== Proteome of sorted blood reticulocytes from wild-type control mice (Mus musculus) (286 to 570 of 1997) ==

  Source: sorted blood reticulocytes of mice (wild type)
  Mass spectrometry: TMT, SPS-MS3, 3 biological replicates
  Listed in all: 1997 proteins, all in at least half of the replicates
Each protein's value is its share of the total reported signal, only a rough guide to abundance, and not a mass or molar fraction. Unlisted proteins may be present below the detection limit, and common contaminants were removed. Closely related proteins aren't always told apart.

Rank,Gene name,Description,Abundance (%)
286,Acat1,"Acetyl-CoA acetyltransferase, mitochondrial",0.093
287,Psma1,Proteasome subunit alpha type-1,0.093
288,Ago2,Protein argonaute-2,0.093
289,Psmd6,26S proteasome non-ATPase regulatory subunit 6,0.092
290,Adh5,Alcohol dehydrogenase class-3,0.092
291,Eif4a2,Eukaryotic initiation factor 4A-II,0.092
292,Hspa4l,Heat shock 70 kDa protein 4L,0.091
293,Sri,Sorcin,0.091
294,Tpt1,Translationally-controlled tumor protein,0.091
295,Fh,"Fumarate hydratase, mitochondrial",0.09
296,Necap2,Adaptin ear-binding coat-associated protein 2,0.09
297,Psmd14,26S proteasome non-ATPase regulatory subunit 14,0.09
298,Cfl2,Cofilin-2,0.09
299,Eps15,Epidermal growth factor receptor substrate 15,0.09
300,Farsb,Phenylalanine--tRNA ligase beta subunit,0.089
301,Atp5po,"ATP synthase peripheral stalk subunit OSCP, mitochondrial",0.089
302,Serinc3,Serine incorporator 3,0.089
303,Aco2,"Aconitate hydratase, mitochondrial",0.089
304,Ezr,Ezrin,0.088
305,Thop1,Thimet oligopeptidase,0.088
306,Pafah1b1,Platelet-activating factor acetylhydrolase IB subunit beta,0.088
307,Gstm5,Glutathione S-transferase Mu 5,0.087
308,Lta4h,Leukotriene A-4 hydrolase,0.087
309,Smc4,Structural maintenance of chromosomes protein 4,0.087
310,Eif3g,Eukaryotic translation initiation factor 3 subunit G,0.087
311,Gclc,Glutamate--cysteine ligase catalytic subunit,0.087
312,Rpl34,Large ribosomal subunit protein eL34,0.086
313,Phgdh,D-3-phosphoglycerate dehydrogenase,0.086
314,Rps11,Small ribosomal subunit protein uS17,0.086
315,Rpl15,Large ribosomal subunit protein eL15,0.086
316,Cul1,Cullin-1,0.086
317,Nmt1,Glycylpeptide N-tetradecanoyltransferase 1,0.086
318,Atp5pd,"ATP synthase peripheral stalk subunit d, mitochondrial",0.086
319,Ddx3x,ATP-dependent RNA helicase DDX3X,0.085
320,Caprin1,Caprin-1,0.085
321,Fn3krp,Ketosamine-3-kinase,0.084
322,Impa1,Inositol-1-monophosphatase,0.084
323,Rpl19,Large ribosomal subunit protein eL19,0.084
324,Nsfl1c,NSFL1 cofactor p47,0.084
325,Ttll12,Tubulin--tyrosine ligase-like protein 12,0.084
326,Syncrip,Heterogeneous nuclear ribonucleoprotein Q,0.084
327,Kxd1,60S ribosomal protein L40,0.084
328,Aco1,Cytoplasmic aconitate hydratase,0.084
329,Cct6b,T-complex protein 1 subunit zeta-2,0.084
330,Wnk1,Serine/threonine-protein kinase WNK1,0.084
331,Dnajb1,DnaJ homolog subfamily B member 1,0.084
332,Hadhb,"Trifunctional enzyme subunit beta, mitochondrial",0.084
333,Tubb3,Tubulin beta-3 chain,0.084
334,Slfn14,Protein SLFN14,0.083
335,Rars1,"Arginine--tRNA ligase, cytoplasmic",0.083
336,Vdac3,Non-selective voltage-gated ion channel VDAC3,0.083
337,Cast,Calpastatin,0.083
338,Npepps,Puromycin-sensitive aminopeptidase,0.082
339,Psmb5,Proteasome subunit beta type-5,0.082
340,Stom,Stomatin,0.082
341,Prep,Prolyl endopeptidase,0.082
342,G6pdx,Glucose-6-phosphate 1-dehydrogenase X,0.082
343,Gars1,Glycine--tRNA ligase,0.082
344,Acsl1,Long-chain-fatty-acid--CoA ligase 1,0.082
345,Tars3,"Threonine--tRNA ligase 2, cytoplasmic",0.081
346,Nrd1,"Nardilysin, N-arginine dibasic convertase, NRD convertase 1",0.081
347,Cars1,"Cysteine--tRNA ligase, cytoplasmic",0.081
348,Eif4a1,Eukaryotic initiation factor 4A-I,0.081
349,Hk1,Hexokinase-1,0.081
350,Rock1,Rho-associated protein kinase 1,0.08
351,Prkag1,5'-AMP-activated protein kinase subunit gamma-1,0.08
352,Qars1,Glutamine--tRNA ligase,0.08
353,Bzw1,Basic leucine zipper and W2 domain-containing protein 1,0.08
354,Usp25,Ubiquitin carboxyl-terminal hydrolase 25,0.08
355,Csk,Tyrosine-protein kinase CSK,0.08
356,Plaa,Phospholipase A-2-activating protein,0.079
357,Taldo1,Transaldolase,0.079
358,Mapre1,Microtubule-associated protein RP/EB family member 1,0.079
359,G3bp1,Ras GTPase-activating protein-binding protein 1,0.079
360,Esd,S-formylglutathione hydrolase,0.079
361,Sec14l2,SEC14-like protein 2,0.078
362,Bsdc1,BSD domain-containing protein 1,0.078
363,Prdx1,Peroxiredoxin-1,0.078
364,Nudt9,"ADP-ribose pyrophosphatase, mitochondrial",0.078
365,Pgd,"6-phosphogluconate dehydrogenase, decarboxylating",0.078
366,Rps8,Small ribosomal subunit protein eS8,0.077
367,Rpl32,Large ribosomal subunit protein eL32,0.077
368,Mad2l1,Mitotic spindle assembly checkpoint protein MAD2A,0.076
369,Ywhaz,14-3-3 protein zeta/delta,0.076
370,Akr1b1,Aldo-keto reductase family 1 member B1,0.076
371,Rpl23,Large ribosomal subunit protein uL14,0.076
372,Rps23,Small ribosomal subunit protein uS12,0.076
373,Napa,Alpha-soluble NSF attachment protein,0.076
374,Sacm1l,Phosphatidylinositol-3-phosphatase SAC1,0.076
375,Pdia3,Protein disulfide-isomerase A3,0.075
376,Usp7,Ubiquitin carboxyl-terminal hydrolase 7,0.075
377,Mthfd1l,"Monofunctional C1-tetrahydrofolate synthase, mitochondrial",0.075
378,Ak2,"Adenylate kinase 2, mitochondrial",0.075
379,Gtpbp1,GTP-binding protein 1,0.075
380,Eea1,Early endosome antigen 1,0.074
381,Wars1,"Tryptophan--tRNA ligase, cytoplasmic",0.074
382,Tmod1,Tropomodulin-1,0.074
383,Psma4,Proteasome subunit alpha type-4,0.073
384,Ywhaq,14-3-3 protein theta,0.073
385,Cpne1,Copine-1,0.073
386,Gstp1,Glutathione S-transferase P 1,0.073
387,Msn,Moesin,0.073
388,Clic1,Chloride intracellular channel protein 1,0.073
389,Sdha,"Succinate dehydrogenase [ubiquinone] flavoprotein subunit, mitochondrial",0.073
390,Ruvbl2,RuvB-like 2,0.072
391,Rpl18a,Large ribosomal subunit protein eL20,0.072
392,Rad23b,UV excision repair protein RAD23 homolog B,0.072
393,Purb,Transcriptional regulator protein Pur-beta,0.072
394,Psmd4,26S proteasome non-ATPase regulatory subunit 4,0.072
395,Gbp7,Guanylate-binding protein 7,0.071
396,Ube2r2,Ubiquitin-conjugating enzyme E2 R2,0.071
397,Srp54,Signal recognition particle subunit SRP54,0.071
398,Ube2n,Ubiquitin-conjugating enzyme E2 N,0.071
399,Slc16a1,Monocarboxylate transporter 1,0.071
400,Txn,Thioredoxin,0.071
401,Snx1,Sorting nexin-1,0.07
402,Shmt2,"Serine hydroxymethyltransferase, mitochondrial",0.07
403,Ifi47,GTP-binding protein,0.07
404,Rps20,Small ribosomal subunit protein uS10,0.07
405,Rpl36,Large ribosomal subunit protein eL36,0.07
406,Ampd3,AMP deaminase,0.07
407,Tbca,Tubulin-specific chaperone A,0.069
408,Acaa2,"3-ketoacyl-CoA thiolase, mitochondrial",0.069
409,Ipo7,Importin-7,0.069
410,Ranbp1,Ran-specific GTPase-activating protein,0.069
411,Ptpn6,Tyrosine-protein phosphatase non-receptor type 6,0.069
412,Psmd12,26S proteasome non-ATPase regulatory subunit 12,0.069
413,Actr2,Actin-related protein 2,0.069
414,Lrrc47,Leucine-rich repeat-containing protein 47,0.068
415,Snx5,Sorting nexin-5,0.068
416,Dhrs11,Dehydrogenase/reductase SDR family member 11,0.068
417,Cul3,Cullin-3,0.068
418,Gpx4,Phospholipid hydroperoxide glutathione peroxidase GPX4,0.068
419,Ahsa1,Activator of 90 kDa heat shock protein ATPase homolog 1,0.068
420,Actr3,Actin-related protein 3,0.068
421,Rplp2,Large ribosomal subunit protein P2,0.068
422,Myh10,Myosin-10,0.067
423,Aimp1,Aminoacyl tRNA synthase complex-interacting multifunctional protein 1,0.067
424,Huwe1,HECT-type E3 ubiquitin transferase,0.067
425,Rpl27a,Large ribosomal subunit protein uL15,0.067
426,Atp5pb,"ATP synthase peripheral stalk subunit b, mitochondrial",0.067
427,Rps17,Small ribosomal subunit protein eS17,0.067
428,Capzb,F-actin-capping protein subunit beta,0.067
429,Ank2,Ankyrin-2,0.067
430,Slc25a5,ADP/ATP translocase 2,0.066
431,Dapk2,Death-associated protein kinase 2,0.066
432,Dlst,"Dihydrolipoyllysine-residue succinyltransferase component of 2-oxoglutarate dehydrogenase complex, mitochondrial",0.066
433,Cse1l,Exportin-2,0.066
434,Eif4a3,Eukaryotic initiation factor 4A-III,0.066
435,Tnpo1,Transportin-1,0.066
436,Btf3,Transcription factor BTF3,0.065
437,Ankfy1,Rabankyrin-5,0.065
438,Immt,MICOS complex subunit Mic60,0.065
439,Gpi,Glucose-6-phosphate isomerase,0.065
440,Snd1,Staphylococcal nuclease domain-containing protein 1,0.064
441,Nhlrc2,NHL repeat-containing protein 2,0.064
442,Phb1,Prohibitin 1,0.064
443,Hadha,"Trifunctional enzyme subunit alpha, mitochondrial",0.064
444,P10404,MLV-related proviral Env polyprotein,0.063
445,Pura,Transcriptional activator protein Pur-alpha,0.063
446,Ppox,Protoporphyrinogen oxidase,0.063
447,Rad23a,UV excision repair protein RAD23 homolog A,0.063
448,Hagh,"Hydroxyacylglutathione hydrolase, mitochondrial",0.063
449,Srp72,Signal recognition particle subunit SRP72,0.063
450,Aldh16a1,Aldehyde dehydrogenase family 16 member A1,0.062
451,St13,Hsc70-interacting protein,0.062
452,Hspa14,Heat shock 70 kDa protein 14,0.062
453,Clta,Clathrin light chain,0.062
454,Arf5,ADP-ribosylation factor 5,0.062
455,Pfkm,"ATP-dependent 6-phosphofructokinase, muscle type",0.062
456,Aldh1a1,Aldehyde dehydrogenase 1A1,0.062
457,Isg15,Ubiquitin-like protein ISG15,0.062
458,Picalm,Phosphatidylinositol-binding clathrin assembly protein,0.062
459,Glul,Glutamine synthetase,0.062
460,Slc25a21,Mitochondrial 2-oxodicarboxylate carrier,0.061
461,Nap1l4,Nap1l4 protein,0.061
462,Gnb2,Guanine nucleotide-binding protein G(I)/G(S)/G(T) subunit beta-2,0.061
463,Dpp3,Dipeptidyl peptidase 3,0.061
464,Hnrnpk,Heterogeneous nuclear ribonucleoprotein K,0.061
465,Psma2,Proteasome subunit alpha type-2,0.061
466,Itsn1,Intersectin-1,0.061
467,Cs,"Citrate synthase, mitochondrial",0.061
468,Tubg1,Tubulin gamma-1 chain,0.061
469,Ptpa,Serine/threonine-protein phosphatase 2A activator,0.06
470,Rpl26,Large ribosomal subunit protein uL24,0.06
471,Rps15,Small ribosomal subunit protein uS19,0.06
472,Gmps,GMP synthase [glutamine-hydrolyzing],0.06
473,Txnl1,Thioredoxin-like protein 1,0.06
474,Psat1,Phosphoserine aminotransferase,0.06
475,Rac1,Ras-related C3 botulinum toxin substrate 1,0.059
476,Psmd5,26S proteasome non-ATPase regulatory subunit 5,0.059
477,Uba7,Ubiquitin-like modifier-activating enzyme 7,0.059
478,Ccndbp1,Cyclin-D1-binding protein 1,0.059
479,Carhsp1,Calcium-regulated heat stable protein 1,0.059
480,Tpm3,Tropomyosin alpha-3 chain,0.059
481,Cyb5r3,NADH-cytochrome b5 reductase 3,0.059
482,Pebp1,Phosphatidylethanolamine-binding protein 1,0.059
483,Gpcpd1,Glycerophosphocholine phosphodiesterase GPCPD1,0.059
484,Impdh2,Inosine-5'-monophosphate dehydrogenase 2,0.059
485,Prmt5,Protein arginine N-methyltransferase 5,0.059
486,Pgam1,Phosphoglycerate mutase 1,0.059
487,Pfn1,Profilin-1,0.058
488,Eps15l1,Epidermal growth factor receptor substrate 15-like 1,0.058
489,Dcun1d1,DCN1-like protein 1,0.058
490,Psme3,Proteasome activator complex subunit 3,0.058
491,Psmd7,26S proteasome non-ATPase regulatory subunit 7,0.057
492,Aqp1,Aquaporin-1,0.057
493,Uqcrc1,"Cytochrome b-c1 complex subunit 1, mitochondrial",0.057
494,Slc25a3,"Phosphate carrier protein, mitochondrial",0.056
495,Rtcb,RNA-splicing ligase RtcB homolog,0.056
496,Bsg,Basigin,0.056
497,Scrn3,Secernin-3,0.056
498,Uchl5,Ubiquitin carboxyl-terminal hydrolase isozyme L5,0.056
499,Prpsap1,Phosphoribosyl pyrophosphate synthase-associated protein 1,0.056
500,Actb,"Actin, cytoplasmic 1",0.055
501,Gsk3a,Glycogen synthase kinase-3 alpha,0.055
502,Trim58,E3 ubiquitin-protein ligase TRIM58,0.055
503,Ctsd,Cathepsin D,0.055
504,Cul4a,Cullin-4A,0.055
505,Agfg1,Arf-GAP domain and FG repeat-containing protein 1,0.054
506,Ppm1b,Protein-serine/threonine phosphatase,0.054
507,Ahcyl2,Putative adenosylhomocysteinase 3,0.054
508,Wdr26,WD repeat-containing protein 26,0.054
509,Idh3a,Isocitrate dehydrogenase,0.054
510,Fabp5,Fatty acid-binding protein 5,0.054
511,Map2k2,Dual specificity mitogen-activated protein kinase kinase 2,0.054
512,Dlat,"Dihydrolipoyllysine-residue acetyltransferase component of pyruvate dehydrogenase complex, mitochondrial",0.054
513,Lrrc59,Leucine-rich repeat-containing protein 59,0.054
514,Asap1,"Arf-GAP with SH3 domain, ANK repeat and PH domain-containing protein 1",0.053
515,Ppp6c,Serine/threonine-protein phosphatase 6 catalytic subunit,0.053
516,Dld,"Dihydrolipoyl dehydrogenase, mitochondrial",0.053
517,Carm1,Coactivator-associated arginine methyltransferase 1,0.053
518,Ap3d1,AP-3 complex subunit delta-1,0.053
519,Abcg2,Broad substrate specificity ATP-binding cassette transporter ABCG2,0.053
520,Alas2,"5-aminolevulinate synthase, erythroid-specific, mitochondrial",0.053
521,Uqcrc2,"Cytochrome b-c1 complex subunit 2, mitochondrial",0.053
522,Comt,Catechol O-methyltransferase,0.053
523,Psmf1,Proteasome inhibitor PI31 subunit,0.053
524,Apbb1ip,Amyloid beta A4 precursor protein-binding family B member 1-interacting protein,0.053
525,Coro7,Coronin-7,0.052
526,Rab5c,Ras-related protein Rab-5C,0.052
527,Rab3il1,Guanine nucleotide exchange factor for Rab-3A,0.052
528,Cmpk1,UMP-CMP kinase,0.052
529,Skp1,S-phase kinase-associated protein 1,0.052
530,Tbcel,Tubulin-specific chaperone cofactor E-like protein,0.052
531,Dtymk,Thymidylate kinase,0.052
532,Eif3f,Eukaryotic translation initiation factor 3 subunit F,0.051
533,Isg20,Interferon-stimulated gene 20 kDa protein,0.051
534,Tpm3-rs7,"Tropomyosin 3, related sequence 7",0.051
535,Uso1,General vesicular transport factor p115,0.051
536,Dnaja4,DnaJ homolog subfamily A member 4,0.051
537,Tbcd,Tubulin-specific chaperone D,0.051
538,Cnbp,CCHC-type zinc finger nucleic acid binding protein,0.051
539,Dnaja2,DnaJ homolog subfamily A member 2,0.051
540,Cox6c,Cytochrome c oxidase subunit 6C,0.05
541,Arih1,E3 ubiquitin-protein ligase ARIH1,0.05
542,Abcf2,ATP-binding cassette sub-family F member 2,0.05
543,Crkl,Crk-like protein,0.05
544,Rps5,Small ribosomal subunit protein uS7,0.05
545,Naa50,N-alpha-acetyltransferase 50,0.05
546,Gnai2,Guanine nucleotide-binding protein G(i) subunit alpha-2,0.05
547,Acp1,Low molecular weight phosphotyrosine protein phosphatase,0.049
548,P4hb,Protein disulfide-isomerase,0.049
549,Diaph1,Protein diaphanous homolog 1,0.049
550,Rps28,Small ribosomal subunit protein eS28,0.049
551,Kpna1,Importin subunit alpha-5,0.049
552,Ppp2r1a,Serine/threonine-protein phosphatase 2A 65 kDa regulatory subunit A alpha isoform,0.049
553,Fxr1,RNA-binding protein FXR1,0.049
554,Eif3k,Eukaryotic translation initiation factor 3 subunit K,0.049
555,Pgm2,Phosphopentomutase,0.049
556,Prrc2c,Protein PRRC2C,0.048
557,Htatip2,Oxidoreductase HTATIP2,0.048
558,Eif2b1,Translation initiation factor eIF2B subunit alpha,0.048
559,Clic4,Chloride intracellular channel protein 4,0.048
560,Slc3a2,Amino acid transporter heavy chain SLC3A2,0.048
561,Ncapg,"Non-SMC condensin I complex, subunit G",0.048
562,Pfdn2,Prefoldin subunit 2,0.048
563,Smap1,Stromal membrane-associated protein 1,0.048
564,Aimp2,Aminoacyl tRNA synthase complex-interacting multifunctional protein 2,0.048
565,Rab7a,Ras-related protein Rab-7a,0.048
566,Rps15a,Small ribosomal subunit protein uS8,0.048
567,Sptbn2,Spectrin beta chain,0.047
568,Tsn,Translin,0.047
569,Mdh1,"Malate dehydrogenase, cytoplasmic",0.047
570,Ppp2r1b,Serine/threonine-protein phosphatase 2A 65 kDa regulatory subunit A beta isoform,0.047